Title: TSEN34 (tRNA-splicing endonuclease subunit Sen34) in Homo sapiens [Q9BSV6] (entries 1 to 191 of 382)

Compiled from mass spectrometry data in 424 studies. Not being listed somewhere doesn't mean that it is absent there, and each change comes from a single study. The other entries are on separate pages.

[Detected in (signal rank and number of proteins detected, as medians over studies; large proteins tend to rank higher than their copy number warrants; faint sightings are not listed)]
• Merkel cell carcinoma xenograft tumor (Homo sapiens with Mus musculus) [no. 1000 of 11000 (1 study)]
• 2-cell embryo [no. 1200 of 6100 (1 study)]
• Panc 10.05 cells [no. 1300 of 5500 (1 study)]
• germinal vesicle oocytes [no. 1400 of 6000 (1 study)]
• blastocyst [no. 1400 of 5800 (1 study)]
• Flp-In 293 cells [no. 1800 of 7700 (1 study)]
• MelJuSo cells [no. 1700 of 6700 (1 study)]
• JHOC-5 cells [no. 1700 of 6900 (2 studies, 630 to 2800)]
• MDA-MB-231-LM2 cells [no. 1700 of 5600 (1 study)]
• H292 cells [no. 940 of 1700 (1 study)]
• LM2 cells [no. 2000 of 7400 (1 study)]
• SK-BR-3 cells [no. 1800 of 5600 (1 study)]
• A2780 cells [no. 2100 of 7300 (3 studies, 2000 to 2600)]
• OV81.2 cells [no. 2200 of 7200 (1 study)]
• HT-29 cells [no. 2300 of 7500 (5 studies, 1700 to 4200)]
• HaCaT cells [no. 2400 of 8400 (3 studies, 2200 to 4000)]
• iPSC-derived midbrain progenitor cells [no. 2200 of 6700 (1 study)]
• jejunal enteroids [no. 2200 of 6700 (1 study)]
• OVCAR-3 cells [no. 2600 of 8700 (2 studies, 2000 to 3100)]
• NCI-H292 cells [no. 2100 of 6000 (1 study)]
• A549 cells (Homo sapiens with Simian adenovirus Y25 with Severe acute respiratory syndrome coronavirus 2) [no. 2200 of 6400 (1 study)]
• prostate cancer cells [no. 2700 of 9600 (1 study)]
• HEK293 Flp-In cells [no. 2600 of 8400 (1 study)]
• NIH:OVCAR-3 cells [no. 2000 of 4900 (1 study)]
• BT-474 cells [no. 2200 of 6100 (3 studies, 1900 to 3000)]
• DLD-1 cells [no. 2400 of 6600 (5 studies, 2200 to 4200)]
• HaCaT cells (Homo sapiens with Human alphaherpesvirus 1) [no. 2200 of 5800 (1 study)]
• PSN1 cells [no. 2800 of 8900 (1 study)]
• Hs 578T cells [no. 2200 of 5500 (1 study)]
• A549 cells (Homo sapiens with Influenza B virus) [no. 2200 of 5300 (1 study)]
• JJN-3 cells [no. 2800 of 8400 (1 study)]
• 1321N1 cells [no. 3200 of 11000 (1 study)]
• neural stem cells [no. 2800 of 8400 (2 studies, 2400 to 3200)]
• pancreatic cancer cells [no. 2600 of 7000 (2 studies, 2500 to 2700)]
• cultured cancer cells [no. 2800 of 8300 (1 study)]
• LX-2 cells [no. 2700 of 7300 (2 studies, 1700 to 3600)]
• glioblastoma cells [no. 2900 of 8700 (2 studies, 2500 to 3300)]
• EA.hy926 cells [no. 2800 of 7900 (2 studies, 2600 to 3000)]
• lymphoma cell lines [no. 3000 of 9100 (1 study)]
• MD55A3 cells [no. 2800 of 7700 (1 study)]
• NCI-H660 cells [no. 3100 of 9500 (1 study)]
• HFFF-TERT fibroblasts (Homo sapiens with human cytomegalovirus) [no. 2400 of 5800 (1 study)]
• melanoma cells [no. 2500 of 6100 (2 studies, 2000 to 3000)]
• QBI-293 cells [no. 2700 of 7000 (1 study)]
• MO3.13 cells [no. 1800 of 3200 (1 study)]
• HMC3 cells [no. 3000 of 8200 (1 study)]
• cancer cell lines [no. 2800 of 6900 (2 studies, 2300 to 3300)]
• HEK293T cells [no. 2800 of 7000 (23 studies, middle half 2000 to 3500)]
• gingival fibroblasts (Homo sapiens with Human alphaherpesvirus 1) [no. 2400 of 5200 (1 study)]
• Caco-2 cells (Homo sapiens with Severe acute respiratory syndrome coronavirus 2) [no. 2400 of 4900 (1 study)]
• epithelial cells [no. 1800 of 2900 (1 study)]
• SW480 cells [no. 3000 of 7400 (6 studies, 2600 to 3600)]
• HAP1 cells [no. 2900 of 7100 (9 studies, middle half 2800 to 3200)]
• TIG-3 cells [no. 2800 of 6700 (1 study)]
• A375 cells [no. 2900 of 6800 (7 studies, 2000 to 3800)]
• MCF10A cells [no. 3000 of 7300 (4 studies, 1900 to 4800)]
• WaGa cells (Homo sapiens with Merkel cell polyomavirus) [no. 2300 of 4200 (1 study)]
• 22Rv1 cells [no. 2600 of 5600 (6 studies, 2000 to 4200)]
• MCF-7 cells [no. 2900 of 6700 (18 studies, middle half 2600 to 3600)]
• A549 cells (Homo sapiens with Severe acute respiratory syndrome coronavirus 2) [no. 2400 of 4500 (3 studies, 2000 to 4300)]
• BeWo b30 cells [no. 2100 of 3300 (1 study)]
• SCaBER cells [no. 2600 of 5400 (1 study)]
• HEK293A cells [no. 2400 of 4400 (1 study)]
• OCI-Ly1 cells [no. 3200 of 7900 (1 study)]
• SaOS-2 cells [no. 2600 of 5400 (2 studies, 1600 to 3700)]
• BLM cells [no. 3200 of 7700 (1 study)]
• brain microvascular endothelial cells [no. 2900 of 6300 (2 studies, 2400 to 3400)]
• colorectal cancer organoids [no. 2900 of 6400 (1 study)]
• LNCaP cells [no. 2900 of 6400 (4 studies, 2000 to 3800)]
• DU145 cells [no. 2900 of 6200 (2 studies, 2800 to 3000)]
• mobilized peripheral blood CD34+ cells [no. 3300 of 8300 (1 study)]
• T47D cells [no. 2800 of 5700 (4 studies, 1600 to 3900)]
• HUVEC-CS cells [no. 2800 of 5900 (1 study)]
• RKO cells [no. 2800 of 5900 (7 studies, 1400 to 3800)]
• LM3 cells [no. 2700 of 5300 (1 study)]
• SK-MEL-28 cells [no. 3800 of 11000 (1 study)]
• Panc-1 cells [no. 3000 of 6600 (5 studies, 2700 to 4200)]
• VL-17A cells [no. 2900 of 6100 (1 study)]
• telencephalic organoids [no. 2900 of 5900 (1 study)]
• neural progenitor cells [no. 3200 of 7300 (3 studies, 2400 to 3600)]
• OE33 cells [no. 2800 of 5500 (1 study)]
• glioma stem cells [no. 3500 of 8500 (2 studies, 2000 to 5000)]
• LS180 cells [no. 3900 of 11000 (1 study)]
• AC16 cells [no. 3000 of 6500 (2 studies, 3000 to 3100)]
• OECM-1 cells [no. 3100 of 6700 (1 study)]
• AML cells [no. 3100 of 6600 (1 study)]
• HepG2 cells [no. 3400 of 7900 (10 studies, middle half 2900 to 4500)]
• lung adenocarcinoma cells [no. 3200 of 7100 (2 studies, 1800 to 4600)]
• A549 cells [no. 3200 of 7100 (20 studies, middle half 2700 to 3500)]
• cervical squamous cell carcinoma cells [no. 3100 of 6300 (1 study)]
• iPSC-derived endothelial cells [no. 3200 of 6700 (1 study)]
• U-87 MG cells [no. 3400 of 7900 (2 studies, 3200 to 3700)]
• colon cancer cells [no. 3000 of 6100 (1 study)]
• SNU-387 cells [no. 3100 of 6300 (2 studies, 2500 to 3700)]
• U2OS cells [no. 3500 of 7500 (8 studies, middle half 2800 to 4200)]
• Huh7 cells [no. 3500 of 7600 (7 studies, 2300 to 5100)]
• iPSC-derived dopaminergic neurons [no. 3800 of 8800 (1 study)]
• MAST109 cells [no. 3800 of 8700 (1 study)]
• EGI-1 cells [no. 3100 of 5800 (1 study)]
• CD34+ hematopoietic stem/progenitor cells [no. 3400 of 7000 (1 study)]
• Ramos cells [no. 3300 of 6700 (2 studies, 3100 to 3500)]
• K029A cells [no. 3300 of 6600 (1 study)]
• midbrain organoids [no. 3200 of 6300 (1 study)]
• A549-ACE2 cells [no. 3200 of 6000 (2 studies, 3000 to 3300)]
• HCT116 cells [no. 3300 of 6700 (17 studies, middle half 2900 to 3600)]
• MDA-MB-468 cells [no. 3300 of 6700 (3 studies, 1600 to 3700)]
• Mast97 cells [no. 3800 of 8700 (1 study)]
• mesangial cells [no. 3400 of 6800 (1 study)]
• iPSC-derived neurons [no. 3700 of 8200 (2 studies, 1800 to 5700)]
• MIA PaCa-2 cells [no. 3300 of 6500 (6 studies, 3000 to 4100)]
• SUM159PT cells [no. 3300 of 6400 (3 studies, 1900 to 4400)]
• MKL-1 cells (Homo sapiens with Merkel cell polyomavirus) [no. 2600 of 3900 (1 study)]
• SH-SY5Y cells [no. 3800 of 8400 (9 studies, middle half 3400 to 4100)]
• A-498 cells [no. 3600 of 7400 (1 study)]
• PC-3 cells [no. 3500 of 6900 (7 studies, 2300 to 4100)]
• MFM223 and MDA-MB-231 cells [no. 3500 of 6900 (1 study)]
• HUVEC [no. 3900 of 8500 (3 studies, 3000 to 5200)]
• SW1463 cells [no. 3900 of 8600 (1 study)]
• A549-ACE2 cells (Homo sapiens with Severe acute respiratory syndrome-related coronavirus) [no. 3200 of 5700 (1 study)]
• A375R cells [no. 3200 of 5600 (1 study)]
• MV4-11 cells [no. 3600 of 7400 (3 studies, 2800 to 3700)]
• A431 cells [no. 3800 of 8000 (2 studies)]
• Calu-3 cells (Homo sapiens with Severe acute respiratory syndrome coronavirus 2) [no. 3700 of 7500 (2 studies, 3100 to 4300)]
• OPM-2 cells [no. 3900 of 8100 (1 study)]
• A549-ACE2 cells (Homo sapiens with Severe acute respiratory syndrome coronavirus 2) [no. 3300 of 6000 (2 studies, 3200 to 3400)]
• BT-20 cells [no. 3300 of 6000 (2 studies, 2000 to 4700)]
• HCC1937 cells [no. 2800 of 4100 (1 study)]
• U937 cells [no. 3300 of 5800 (2 studies, 2400 to 4200)]
• H4 cells [no. 3100 of 5100 (1 study)]
• HL-60 cells [no. 3300 of 5600 (2 studies, 2700 to 3800)]
• A549-hACE2 cells [no. 3600 of 6700 (1 study)]
• K562 cells [no. 3700 of 7200 (14 studies, middle half 3300 to 4100)]
• T-ALL cells [no. 3800 of 7500 (1 study)]
• MDA-MB-231 cells [no. 3500 of 6400 (15 studies, middle half 2400 to 4200)]
• A549 cells (Homo sapiens with Influenza A virus) [no. 4100 of 8600 (3 studies, 2400 to 5200)]
• mammary epithelial and breast cancer cell lines [no. 2900 of 4300 (1 study)]
• NCI-H2030 cells [no. 3600 of 6500 (2 studies, 3400 to 3800)]
• NCI-H1568 cells [no. 3800 of 7200 (1 study)]
• colon organoids [no. 3900 of 7500 (1 study)]
• KCNR cells [no. 4200 of 8700 (1 study)]
• A549-hACE2 cells (Homo sapiens with Severe acute respiratory syndrome coronavirus 2) [no. 3700 of 6700 (1 study)]
• D283 Med cells [no. 4500 of 9600 (1 study)]
• breast tumor [no. 3100 of 4600 (1 study)]
• BT-549 cells [no. 3500 of 5900 (2 studies, 2900 to 4100)]
• LNCaP AI cells [no. 3800 of 6700 (1 study)]
• HCCLM3 cells [no. 3500 of 5800 (1 study)]
• LPS141 cells [no. 4200 of 8200 (1 study)]
• MOLT-4 cells [no. 3300 of 5000 (1 study)]
• Kasumi-1 cells [no. 3100 of 4500 (1 study)]
• Flp-In T-REx 293 cells [no. 4200 of 8300 (1 study)]
• HFFF-TERT fibroblasts [no. 3900 of 6900 (2 studies, 3700 to 4000)]
• SK-N-BE(2) cells [no. 3800 of 6800 (2 studies, 3700 to 3900)]
• double-positive cells [no. 3500 of 5800 (1 study)]
• fibroblasts (Homo sapiens with Human betaherpesvirus 5) [no. 3900 of 6900 (1 study)]
• trophectoderm-like cells [no. 4300 of 8600 (1 study)]
• 1BR3-hTERT cells [no. 4000 of 7400 (1 study)]
• medulloblastoma tumor [no. 4200 of 8300 (1 study)]
• iPSC-derived cardiomyocytes [no. 4400 of 8800 (2 studies, 3300 to 5400)]
• MCF7 and T47D cells [no. 4000 of 7400 (1 study)]
• HEK293 cells [no. 4000 of 7100 (24 studies, middle half 3000 to 4600)]
• LS174T cells [no. 3600 of 6000 (1 study)]
• medulloblastoma [no. 4100 of 7700 (2 studies, 4100 to 4200)]
• LP-1 cells [no. 4300 of 8100 (1 study)]
• OV231 cells [no. 4000 of 7200 (1 study)]
• placenta barrier model [no. 4000 of 7200 (1 study)]
• bone marrow mesenchymal stem cells [no. 3500 of 5500 (2 studies, 2200 to 4900)]
• HFFF-TERT fibroblasts (Homo sapiens with Vaccinia virus) [no. 4000 of 6900 (2 studies, 3900 to 4000)]
• NCI-H929 cells [no. 4400 of 8500 (1 study)]
• enteroids [no. 3800 of 6300 (1 study)]
• NCI-H1975 cells [no. 4200 of 7900 (1 study)]
• SW1990 cells [no. 4000 of 7000 (1 study)]
• SK-MEL-147 cells [no. 4300 of 8000 (1 study)]
• neurons [no. 3600 of 5800 (1 study)]
• NALM-6 cells [no. 4300 of 8100 (1 study)]
• MEG-01 cells [no. 4100 of 7300 (2 studies, 3700 to 4500)]
• dermal fibroblasts [no. 3800 of 6100 (2 studies, 3500 to 4000)]
• THP-1 macrophages [no. 4100 of 7100 (1 study)]
• PNT1A cells [no. 3500 of 5300 (1 study)]
• BJ-5ta cells [no. 3900 of 6400 (1 study)]
• GAMG cells [no. 4200 of 7400 (1 study)]
• hTERT RPE-1 cells [no. 4300 of 7800 (2 studies)]
• skin fibroblasts [no. 4200 of 7300 (2 studies, 3600 to 4800)]
• VCaP cells [no. 4100 of 7100 (1 study)]
• induced neurons [no. 4400 of 7800 (2 studies, 2100 to 6600)]
• A549 cells (Homo sapiens with Human adenovirus C serotype 5) [no. 3700 of 5600 (1 study)]
• leukemic stem/progenitor cells [no. 4400 of 7800 (1 study)]
• KM12 cells [no. 3600 of 5500 (2 studies, 2800 to 4500)]
• H441 cells [no. 4300 of 7700 (2 studies, 3900 to 4800)]
• luminal progenitor cells [no. 3800 of 5800 (1 study)]
• embryonic stem cells [no. 4700 of 9000 (3 studies, 3900 to 4800)]
• HFFF-TERT fibroblasts (Homo sapiens with Human betaherpesvirus 5) [no. 3900 of 6200 (1 study)]